Human SH-SY5Y neuroblastoma cells after six days of retinoic acid followed by retinoic acid plus TPA in 3% serum versus undifferentiated cells in 10% serum (rows 1–401 of 1204)

SH-SY5Y neuroblastoma cells were treated with all-trans retinoic acid in 3% fetal bovine serum, with the phorbol ester TPA added from day 3, and harvested at day 6. The control is undifferentiated cells in 10% serum, so the comparison combines retinoic acid, TPA and lowered serum. TPA activates protein kinase C and, with prolonged exposure, causes its degradation.

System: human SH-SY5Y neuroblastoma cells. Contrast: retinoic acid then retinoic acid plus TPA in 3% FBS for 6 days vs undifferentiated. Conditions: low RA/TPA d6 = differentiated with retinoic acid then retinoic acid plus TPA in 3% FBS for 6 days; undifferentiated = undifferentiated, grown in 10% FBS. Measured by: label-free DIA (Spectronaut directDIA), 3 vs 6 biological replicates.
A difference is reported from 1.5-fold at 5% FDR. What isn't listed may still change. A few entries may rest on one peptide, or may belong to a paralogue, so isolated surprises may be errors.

Of 5707 proteins compared, 680 were higher and 524 lower in “low RA/TPA d6” than in “undifferentiated”.

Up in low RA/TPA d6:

| gene | fold | consistent replicates |
| --- | --- | --- |
| TFPI2 | 140× | 3/3 |
| CHGB | 25× | 3/3 |
| VIP | 19× | 3/3 |
| GAL | 15× | 3/3 |
| CLU | 13× | 3/3 |
| VGF | 12× | 3/3 |
| NPTX2 | 12× | 3/3 |
| CRABP2 | 12× | 3/3 |
| SCG2 | 9.9× | 3/3 |
| IGF2 | 9.9× | 3/3 |
| GATM | 9.3× | 3/3 |
| MFAP2 | 8.7× | 3/3 |
| ASS1 | 8.2× | 3/3 |
| CTSH | 8.1× | 3/3 |
| GAP43 | 8× | 3/3 |
| SCG5 | 7.8× | 3/3 |
| MYADM | 7.3× | 3/3 |
| ARHGAP36 | 7.1× | 3/3 |
| UQCR10 | 6.9× | 3/3 |
| MDK | 6.9× | 3/3 |
| ASL | 6.6× | 3/3 |
| SEC11C | 6.6× | 3/3 |
| DKK1 | 6.6× | 3/3 |
| CPE | 6.4× | 3/3 |
| TIMP1 | 6.3× | 3/3 |
| APBB1 | 6.2× | 3/3 |
| CTBS | 6.2× | 3/3 |
| SYT7 | 6× | 3/3 |
| PLAT | 6× | 3/3 |
| LGALS3 | 5.9× | 3/3 |
| PTPRE | 5.8× | 3/3 |
| CRISPLD1 | 5.7× | 3/3 |
| ADAMTS9 | 5.6× | 3/3 |
| PEG10 | 5.6× | 3/3 |
| SEC61G | 5.5× | 3/3 |
| RAB27A | 5.3× | 3/3 |
| CCDC83 | 5.3× | 3/3 |
| ITGA2 | 5.3× | 3/3 |
| TIMP2 | 5.1× | 3/3 |
| OSBPL3 | 5.1× | 3/3 |
| NPY | 5× | 3/3 |
| TPST1 | 5× | 3/3 |
| SORCS1 | 4.9× | 3/3 |
| YBX2 | 4.9× | 3/3 |
| GCH1 | 4.9× | 3/3 |
| ATP5MJ | 4.9× | 3/3 |
| GDPD1 | 4.8× | 3/3 |
| MPV17 | 4.7× | 3/3 |
| NEBL | 4.6× | 3/3 |
| PBXIP1 | 4.6× | 3/3 |
| DHRS1 | 4.6× | 3/3 |
| CLVS1 | 4.6× | 3/3 |
| MCFD2 | 4.5× | 3/3 |
| ACADS | 4.5× | 3/3 |
| CST3 | 4.5× | 3/3 |
| COX8A | 4.5× | 3/3 |
| NFKB2 | 4.4× | 3/3 |
| PCOLCE | 4.4× | 3/3 |
| MAOB | 4.4× | 3/3 |
| CEND1 | 4.3× | 3/3 |
| ECEL1 | 4.3× | 3/3 |
| BLVRB | 4.2× | 3/3 |
| LAMA5 | 4.1× | 3/3 |
| PEX3 | 4.1× | 3/3 |
| ANPEP | 4.1× | 3/3 |
| CNNM2 | 4.1× | 3/3 |
| NFASC | 4.1× | 3/3 |
| PRSS12 | 4× | 3/3 |
| ARSA | 4× | 3/3 |
| SSBP2 | 4× | 3/3 |
| GNG8 | 4× | 3/3 |
| PLCD1 | 4× | 3/3 |
| ARHGAP11A-SCG5 | 3.9× | 3/3 |
| IGFBP2 | 3.9× | 3/3 |
| SIAE | 3.9× | 3/3 |
| CGREF1 | 3.8× | 3/3 |
| PIGBOS1 | 3.8× | 3/3 |
| SLC4A7 | 3.8× | 3/3 |
| PIGK | 3.7× | 3/3 |
| GNG11 | 3.7× | 3/3 |
| DPYSL3 | 3.7× | 3/3 |
| DMAC2L | 3.7× | 3/3 |
| L1CAM | 3.7× | 3/3 |
| PDE4B | 3.6× | 3/3 |
| ITGA1 | 3.6× | 3/3 |
| IFI30 | 3.6× | 3/3 |
| UQCRQ | 3.6× | 3/3 |
| SLC25A40 | 3.6× | 3/3 |
| KCTD7 | 3.6× | 2/2 |
| CEP112 | 3.6× | 3/3 |
| NDUFA9 | 3.6× | 3/3 |
| TGM2 | 3.5× | 3/3 |
| GNG2 | 3.5× | 3/3 |
| SLC25A11 | 3.5× | 3/3 |
| SLC18A3 | 3.5× | 3/3 |
| B2M | 3.5× | 3/3 |
| NAGA | 3.5× | 3/3 |
| IDUA | 3.5× | 3/3 |
| CRELD2 | 3.4× | 3/3 |
| ELAPOR2 | 3.4× | 3/3 |
| MMP2 | 3.4× | 3/3 |
| SCG3 | 3.4× | 3/3 |
| PIGS | 3.4× | 3/3 |
| MKKS | 3.4× | 3/3 |
| MVP | 3.4× | 3/3 |
| LPCAT2 | 3.3× | 3/3 |
| NME3 | 3.3× | 3/3 |
| ACADVL | 3.3× | 3/3 |
| CALCB | 3.3× | 3/3 |
| JUND | 3.3× | 3/3 |
| INPP1 | 3.3× | 3/3 |
| NDRG1 | 3.3× | 3/3 |
| HSD17B12 | 3.2× | 3/3 |
| IDS | 3.2× | 3/3 |
| DACH1 | 3.2× | 3/3 |
| TRAPPC5 | 3.2× | 3/3 |
| SERPINI1 | 3.2× | 3/3 |
| CYBC1 | 3.2× | 3/3 |
| NID1 | 3.2× | 3/3 |
| RXRB | 3.2× | 3/3 |
| SLC25A10 | 3.2× | 3/3 |
| RUNDC3B | 3.2× | 3/3 |
| PLIN2 | 3.2× | 3/3 |
| ITM2B | 3.2× | 3/3 |
| IGFBP4 | 3.2× | 3/3 |
| SMIM1 | 3.2× | 3/3 |
| CD58 | 3.2× | 3/3 |
| TRAV12-3 | 3.1× | 3/3 |
| HSD17B7 | 3.1× | 3/3 |
| BCAP29 | 3.1× | 3/3 |
| ADD3 | 3.1× | 3/3 |
| CAPN5 | 3.1× | 3/3 |
| CPXM1 | 3.1× | 3/3 |
| SPOUT1 | 3.1× | 3/3 |
| CTCF | 3.1× | 3/3 |
| CACNA2D1 | 3.1× | 3/3 |
| TMEM63B | 3.1× | 3/3 |
| DPM3 | 3.1× | 3/3 |
| OGFOD3 | 3.1× | 3/3 |
| NOVA1 | 3.1× | 3/3 |
| PGS1 | 3× | 3/3 |
| MFGE8 | 3× | 3/3 |
| GUSB | 3× | 3/3 |
| NCOA7 | 3× | 3/3 |
| TNFRSF10B | 3× | 3/3 |
| OGDHL | 3× | 3/3 |
| LGALS3BP | 3× | 3/3 |
| FBLN1 | 3× | 3/3 |
| PLA2G15 | 3× | 3/3 |
| TANC2 | 3× | 3/3 |
| MYT1 | 3× | 3/3 |
| KIF3B | 3× | 3/3 |
| B4GAT1 | 3× | 3/3 |
| DNAJC3 | 3× | 3/3 |
| CDS2 | 3× | 3/3 |
| CHCHD6 | 2.9× | 3/3 |
| HEXB | 2.9× | 3/3 |
| FBXO2 | 2.9× | 3/3 |
| ACAD11 | 2.9× | 3/3 |
| DOCK6 | 2.9× | 3/3 |
| ACSF2 | 2.9× | 3/3 |
| EMILIN1 | 2.9× | 3/3 |
| MPPED2 | 2.9× | 3/3 |
| COL6A2 | 2.9× | 3/3 |
| ACE | 2.8× | 3/3 |
| NDUFA4 | 2.8× | 3/3 |
| PRXL2A | 2.8× | 3/3 |
| DPM1 | 2.8× | 3/3 |
| PTRH1 | 2.8× | 3/3 |
| WARS2 | 2.8× | 3/3 |
| SRPRA | 2.8× | 3/3 |
| SCARF2 | 2.8× | 3/3 |
| DCAF7 | 2.8× | 3/3 |
| BICD1 | 2.8× | 3/3 |
| SYNJ2BP | 2.8× | 3/3 |
| CASP7 | 2.8× | 3/3 |
| NPC2 | 2.8× | 3/3 |
| APOL2 | 2.8× | 3/3 |
| SDF2L1 | 2.7× | 3/3 |
| WIPF1 | 2.7× | 3/3 |
| ATP7A | 2.7× | 3/3 |
| ARPC1B | 2.7× | 3/3 |
| IGFBPL1 | 2.7× | 3/3 |
| JUP | 2.7× | 3/3 |
| RMDN3 | 2.7× | 3/3 |
| CYB5R1 | 2.7× | 3/3 |
| NR2F1 | 2.7× | 3/3 |
| SMIM12 | 2.7× | 3/3 |
| SLC25A22 | 2.7× | 3/3 |
| SYP | 2.7× | 3/3 |
| SEMA3C | 2.7× | 3/3 |
| IGF1R | 2.6× | 3/3 |
| UBE2J1 | 2.6× | 3/3 |
| CD276 | 2.6× | 3/3 |
| LGALS1 | 2.6× | 3/3 |
| EMC10 | 2.6× | 3/3 |
| TPBG | 2.6× | 3/3 |
| CACNB2 | 2.6× | 3/3 |
| MAN2B1 | 2.6× | 3/3 |
| MYO1D | 2.6× | 3/3 |
| RHOC | 2.6× | 3/3 |

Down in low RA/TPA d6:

| gene name | fold | consistent replicates |
| --- | --- | --- |
| CFAP74 | 18× | 2/2 |
| PLPP3 | 17× | 2/2 |
| PRKCA | 15× | 3/3 |
| PRKCH/PRKCE | 14× | 3/3 |
| AK6 | 14× | 3/3 |
| TAGLN | 13× | 3/3 |
| SELENOH | 13× | 2/2 |
| FTL | 11× | 2/2 |
| SDC2 | 9.6× | 3/3 |
| SVBP | 8.2× | 3/3 |
| ESRRG | 7.4× | 2/2 |
| CYP26A1 | 6.4× | 3/3 |
| RRM1 | 6.1× | 3/3 |
| SLC39A14 | 5.9× | 2/2 |
| COL3A1 | 5.8× | 3/3 |
| GPX4 | 5.5× | 3/3 |
| ZC3H15 | 5× | 2/2 |
| POLE3 | 4.8× | 2/2 |
| NOP53 | 4.5× | 2/2 |
| S100A4 | 4.2× | 3/3 |
| REXO4 | 4.2× | 3/3 |
| SIX3/SIX6 | 3.9× | 3/3 |
| SLC29A1 | 3.8× | 3/3 |
| GYG1 | 3.6× | 3/3 |
| GUCY1B1 | 3.6× | 2/2 |
| ITPK1 | 3.5× | 3/3 |
| RRM2 | 3.5× | 3/3 |
| NOL7 | 3.5× | 3/3 |
| SNUPN | 3.4× | 3/3 |
| MTHFD2 | 3.4× | 3/3 |
| RBM34 | 3.4× | 3/3 |
| MT-ATP6 | 3.3× | 3/3 |
| TMEM160 | 3.3× | 3/3 |
| POLR1F | 3.3× | 3/3 |
| PRKAR1A | 3.3× | 3/3 |
| STK38L | 3.2× | 3/3 |
| SLX9 | 3.2× | 3/3 |
| GATA3 | 3.2× | 3/3 |
| S100A10 | 3.2× | 3/3 |
| GRK3 | 3.1× | 2/2 |
| TOP3A | 3.1× | 3/3 |
| DCAF13 | 3.1× | 3/3 |
| DOHH | 3.1× | 3/3 |
| SLC6A6 | 3.1× | 2/2 |
| MRPL33 | 3× | 3/3 |
| ISOC1 | 3× | 3/3 |
| SYNPO | 2.9× | 3/3 |
| TMSB15A/TMSB15B | 2.9× | 3/3 |
| DDX21 | 2.9× | 3/3 |
| ASNS | 2.9× | 3/3 |
| RPF2 | 2.9× | 3/3 |
| SPPL2A | 2.9× | 3/3 |
| CTHRC1 | 2.9× | 3/3 |
| RRP1B | 2.8× | 3/3 |
| FEV | 2.8× | 2/2 |
| RMI1 | 2.8× | 3/3 |
| GPX1 | 2.7× | 3/3 |
| FAR1 | 2.7× | 3/3 |
| TMEM258 | 2.7× | 3/3 |
| PDCD11 | 2.7× | 3/3 |
| POLR1G | 2.7× | 3/3 |
| METAP2 | 2.7× | 3/3 |
| PALS2 | 2.7× | 3/3 |
| COL15A1 | 2.7× | 3/3 |
| TYMS | 2.6× | 3/3 |
| UHRF1 | 2.6× | 3/3 |
| RIOK1 | 2.6× | 3/3 |
| ARMC6 | 2.6× | 3/3 |
| LTV1 | 2.6× | 3/3 |
| GPATCH2 | 2.6× | 3/3 |
| RNF181 | 2.6× | 3/3 |
| TPM2 | 2.6× | 3/3 |
| RPL36AL | 2.6× | 3/3 |
| TJP2 | 2.6× | 3/3 |
| LMO1/LMO3 | 2.6× | 3/3 |
| FBXL19 | 2.5× | 2/2 |
| RAD18 | 2.5× | 3/3 |
| LBR | 2.5× | 3/3 |
| UBE2T | 2.5× | 3/3 |
| UBE2G1 | 2.5× | 3/3 |
| MSRB2 | 2.5× | 3/3 |
| RSL1D1 | 2.5× | 3/3 |
| UCK2 | 2.5× | 3/3 |
| CDCA7L | 2.5× | 2/2 |
| UBE2S | 2.5× | 3/3 |
| GPATCH4 | 2.4× | 3/3 |
| DDX18 | 2.4× | 3/3 |
| AATF | 2.4× | 3/3 |
| POLR1H | 2.4× | 3/3 |
| TSPAN3 | 2.4× | 3/3 |
| ATP1B3 | 2.4× | 3/3 |
| NOLC1 | 2.4× | 3/3 |
| NSA2 | 2.4× | 3/3 |
| CDK4 | 2.3× | 3/3 |
| RNF138 | 2.3× | 3/3 |
| BIRC5 | 2.3× | 3/3 |
| RLIG1 | 2.3× | 3/3 |
| OGFOD1 | 2.3× | 3/3 |
| NOL10 | 2.3× | 3/3 |
| RNF114 | 2.3× | 3/3 |
| TPM1 | 2.3× | 3/3 |
| NAF1 | 2.3× | 3/3 |
| HK2 | 2.3× | 3/3 |
| BCAT1 | 2.3× | 3/3 |
| NOC2L | 2.3× | 3/3 |
| GTPBP4 | 2.2× | 3/3 |
| NT5C1A | 2.2× | 3/3 |
| DDX31 | 2.2× | 3/3 |
| CHEK1 | 2.2× | 3/3 |
| ACTR5 | 2.2× | 3/3 |
| FTH1 | 2.2× | 3/3 |
| SLC5A6 | 2.2× | 3/3 |
| SHD | 2.2× | 3/3 |
| PROX1 | 2.2× | 3/3 |
| RPL35 | 2.2× | 3/3 |
| PSAT1 | 2.2× | 3/3 |
| KMT2A | 2.2× | 3/3 |
| LIMA1 | 2.2× | 3/3 |
| DDX47 | 2.2× | 3/3 |
| TXNRD1 | 2.2× | 3/3 |
| TFAP2B | 2.2× | 3/3 |
| GULP1 | 2.2× | 2/2 |
| RPS24 | 2.1× | 3/3 |
| HAUS6 | 2.1× | 3/3 |
| CKS1B | 2.1× | 3/3 |
| NOP2 | 2.1× | 3/3 |
| SYPL1 | 2.1× | 3/3 |
| DDX50 | 2.1× | 3/3 |
| EBNA1BP2 | 2.1× | 3/3 |
| NECTIN1 | 2.1× | 3/3 |
| ESF1 | 2.1× | 3/3 |
| UTP14A | 2.1× | 3/3 |
| LYN | 2.1× | 3/3 |
| CLNS1A | 2.1× | 3/3 |
| NOB1 | 2.1× | 3/3 |
| PTTG1IP | 2.1× | 3/3 |
| TOP3B | 2.1× | 3/3 |
| C11orf98 | 2.1× | 3/3 |
| BRAT1 | 2.1× | 3/3 |
| ATP11C | 2.1× | 2/2 |
| TIPIN | 2.1× | 3/3 |
| CALD1 | 2.1× | 3/3 |
| KEAP1 | 2.1× | 3/3 |
| KCTD12 | 2.1× | 3/3 |
| PPP2R1B | 2.1× | 3/3 |
| DNAAF5 | 2.1× | 3/3 |
| PIBF1 | 2.1× | 3/3 |
| RRP15 | 2× | 3/3 |
| BOP1 | 2× | 3/3 |
| RBM3 | 2× | 3/3 |
| SMARCC1 | 2× | 3/3 |
| FLVCR1 | 2× | 3/3 |
| H1-5 | 2× | 3/3 |
| HSPBP1 | 2× | 3/3 |
| NRCAM | 2× | 3/3 |
| TP53I3 | 2× | 3/3 |
| SYNM | 2× | 3/3 |
| GOLIM4 | 2× | 3/3 |
| COIL | 2× | 3/3 |
| ACBD5 | 2× | 3/3 |
| RPL38 | 2× | 3/3 |
| CRACD | 2× | 3/3 |
| FCF1 | 2× | 3/3 |
| RPS6KB1 | 2× | 3/3 |
| KTI12 | 2× | 3/3 |
| SPTBN2 | 2× | 3/3 |
| PCM1 | 2× | 3/3 |
| TMEM106B | 2× | 3/3 |
| RPL7A | 2× | 3/3 |
| GEMIN2 | 2× | 3/3 |
| POLA2 | 2× | 3/3 |
| DIMT1 | 2× | 3/3 |
| PDLIM1 | 2× | 3/3 |
| GTF2I | 2× | 3/3 |
| NOP16 | 2× | 3/3 |
| MYO1B | 2× | 3/3 |
| CCDC86 | 2× | 3/3 |
| LLPH | 2× | 3/3 |
| C11orf96 | 2× | 3/3 |
| DNTTIP2 | 2× | 3/3 |
| H1-2 | 2× | 3/3 |
| UBP1 | 2× | 3/3 |
| REPIN1 | 2× | 3/3 |
| TMEM165 | 2× | 3/3 |
| RB1 | 1.9× | 3/3 |
| FANCD2 | 1.9× | 3/3 |
| PES1 | 1.9× | 3/3 |
| KCTD15 | 1.9× | 3/3 |
| PRMT8 | 1.9× | 3/3 |
| ECE1 | 1.9× | 3/3 |
| UBTF | 1.9× | 3/3 |
| CCDC97 | 1.9× | 3/3 |
| TRIO | 1.9× | 3/3 |
| DNAJC7 | 1.9× | 3/3 |
| RNF14 | 1.9× | 3/3 |
| MAK16 | 1.9× | 3/3 |
| CEBPZ | 1.9× | 3/3 |
| IVNS1ABP | 1.9× | 3/3 |
| NCAPH | 1.9× | 3/3 |
| ZNHIT6 | 1.9× | 3/3 |

Protein kinase C alpha and eta/epsilon are among the most reduced proteins, as expected under sustained phorbol ester exposure, while TFPI2 rises most. Neuroendocrine secretory proteins (chromogranin B, VIP, galanin, VGF, secretogranins, carboxypeptidase E) and GAP43 are higher, and the mesenchymal proteins transgelin and S100A4 are lower.